Title: Hip1, Huntingtin interacting protein 1 in Drosophila melanogaster

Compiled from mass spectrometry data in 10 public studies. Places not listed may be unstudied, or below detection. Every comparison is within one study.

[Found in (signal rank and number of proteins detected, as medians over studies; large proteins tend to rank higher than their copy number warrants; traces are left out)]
* midgut: #550 of 1900 (2 studies, 510 to 600)
* prepupa: #1600 of 6900 (1 study)
* larva: #2300 of 5100 (2 studies, 1400 to 3200)
* testis: #2700 of 5700 (1 study)
* S2R+ cells: #2500 of 4200 (1 study)
* head: #3300 of 6200 (2 studies, 2000 to 4700)

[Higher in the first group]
* salm knockdown vs wild type, in indirect flight muscles of adult Drosophila melanogaster: 3.1-fold (n=2)

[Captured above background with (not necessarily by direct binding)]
* formaldehyde crosslinked vs non-crosslinked, in oligo-dT polyA+ RNA pull-downs from Drosophila S2 cells: quantified only in FA (n=3)